## Mus musculus Esrp2, Epithelial splicing regulatory protein 2 [Q8K0G8]

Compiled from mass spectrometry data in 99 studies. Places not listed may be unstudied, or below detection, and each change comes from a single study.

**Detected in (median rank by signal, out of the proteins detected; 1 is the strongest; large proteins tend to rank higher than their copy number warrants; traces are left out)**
fetal liver HSPCs	rank 1200 of 3800 (1 study)
paw skin	rank 1800 of 6900 (2 studies, 1700 to 1900)
hepatocytes	rank 2200 of 6600 (3 studies, 1700 to 2300)
type II pneumocytes	rank 1100 of 1600 (1 study)
colon	rank 3000 of 8200 (4 studies, 2200 to 4700)
liver	rank 2700 of 5600 (54 studies, middle half 2300 to 3000)
morula	rank 2400 of 4300 (2 studies, 2100 to 2700)
mIMCD3 cells	rank 2800 of 5400 (1 study)
pancreatic cancer organoids	rank 2800 of 5100 (1 study)
back skin	rank 2300 of 3600 (1 study)
colon epithelial cells	rank 3400 of 7300 (2 studies, 3000 to 3700)
blastocyst	rank 2600 of 4400 (3 studies, 1700 to 3800)
gastric epithelial cells	rank 2600 of 4400 (1 study)
Paneth cells (Mus musculus with Salmonella enterica)	rank 2700 of 4600 (1 study)
large intestine	rank 3500 of 7300 (1 study)
Paneth cells	rank 2800 of 4600 (1 study)
colon (Mus musculus with Citrobacter rodentium)	rank 2900 of 4700 (1 study)
small intestine epithelium	rank 3000 of 4900 (1 study)
iKras PDAC cells	rank 3100 of 5100 (1 study)
stomach	rank 3800 of 7700 (3 studies, 2800 to 4700)
pancreatic epithelial cells	rank 3200 of 5400 (1 study)
kidney tubules	rank 3800 of 6600 (1 study)
intestinal epithelial cells	rank 4200 of 7300 (1 study)
Hepa 1-6 cells	rank 4400 of 7800 (1 study)
small cell lung cancer cells	rank 3800 of 5700 (1 study)
pancreas	rank 4300 of 7400 (2 studies, 3900 to 4800)
brain	rank 4700 of 8300 (2 studies, 3600 to 5800)
kidney	rank 4200 of 6700 (9 studies, middle half 3200 to 4500)
proximal colon	rank 4000 of 5900 (1 study)
distal colon	rank 4100 of 6000 (1 study)
lung	rank 5000 of 7900 (5 studies, 2700 to 5300)
small intestine	rank 4600 of 6900 (1 study)
intestine	rank 5500 of 8000 (1 study)
hepatoma cells	rank 5700 of 8600 (1 study)

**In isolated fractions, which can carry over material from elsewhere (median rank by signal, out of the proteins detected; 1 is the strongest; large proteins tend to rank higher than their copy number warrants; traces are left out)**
liver, membranes	rank 220 of 3500 (1 study)
liver, nucleus	rank 490 of 2800 (1 study)

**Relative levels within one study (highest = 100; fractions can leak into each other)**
liver 100, kidney 62, brain 56
late 1-cell embryo 100, late 2-cell embryo 78, MII oocytes 66, 4-cell embryo 51, down to blastocyst 15
liver 100, kidney 50, brain 28
stomach 100, liver 96, large intestine 74, kidney 50, down to lung 39
paw skin 100

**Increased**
blastocyst vs full-grown oocyte — blastocysts from C57BL/6J female x PWK/PhJ male mice, cultured in vitro from 8-cell embryos vs full-grown oocytes of C57BL/6J female mice — quantified only in Blastocyst (n=2)
Dot1l knockout vs wild type — mouse CD8 T cells activated and expanded in culture for 8 days — 1.7× (n=4)
cycloheximide (12 h) vs untreated (12 h) — cultured early preimplantation embryos of mice — 3.6× (n=2)
ethanol vs untreated, in wild-type cells — mouse kidney medullary (KM) cells — quantified only in WT EtOH (n=3)
4 weeks vs 1 week of age — liver of C57BL/6J mice — 1.7× (n=10)
postnatal day 5 vs day 2 — oocytes isolated from mouse ovaries — 2.5× (n=6)

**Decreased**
8-cell embryo vs 4-cell embryo — mouse oocytes and preimplantation embryos — 2.3× (n=3)
CYLD-deficient vs wild-type, day 3 of reprogramming — mouse embryonic fibroblasts and early iPSC colonies during reprogramming with Yamanaka factors — 1.8× (n=3)
CYLD-deficient vs wild-type, day 4 of reprogramming — mouse embryonic fibroblasts and early iPSC colonies during reprogramming with Yamanaka factors — 1.6× (n=3)
untreated culture for 12 h vs 0 h — cultured early preimplantation embryos of mice — 3.9× (n=2)
liver-specific Uox knockout vs control — kidney of mice with hepatocyte-specific Uox deletion and control mice — 1.5× (n=6)
Slc6a6 (TauT) knockout vs wild type — Lin-negative leukemia stem cells sorted from spleens of leukemic mice — 3.2× (n=5)
hepatocyte Tsc1 knockout with RagA GTP vs wild type — livers of adult female mice after 24 h fasting — 1.4× (n=4)

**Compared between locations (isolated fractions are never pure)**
kidney vs brain — Mus musculus — 1.7× higher (n=2)
kidney vs liver, ZT7 — Mus musculus nuclear extract — 4.9× lower (n=3)
liver vs brain — Mus musculus — 1.8× higher (n=2)
liver vs brain — Mus musculus — 3.5× higher (n=2)
lung vs liver, ZT7 — Mus musculus nuclear extract — 8.5× lower (n=3)